Title: rplF Large ribosomal subunit protein uL6, Clostridioides difficile

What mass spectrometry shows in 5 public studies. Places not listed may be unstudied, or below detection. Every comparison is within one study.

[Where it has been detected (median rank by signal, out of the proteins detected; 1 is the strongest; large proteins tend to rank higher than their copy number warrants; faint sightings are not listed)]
- cultured cells: no. 46 of 1600 (3 studies, 38 to 200)
- cultured cells (Clostridioides difficile with Agathobacter rectalis): no. 140 of 1700 (1 study)
- spores: no. 590 of 1100 (1 study)

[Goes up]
- co-culture with Bifidobacterium longum (separated by transwell membrane, 10 h) vs monoculture, in Clostridioides difficile ATCC 9689 cells grown in RCM medium in a transwell bottom chamber: 1.6x (n=4)
- co-culture with Agathobacter rectalis vs mono-culture, in Clostridioides difficile 630 grown anaerobically in mGAM medium: 1.7x (n=4)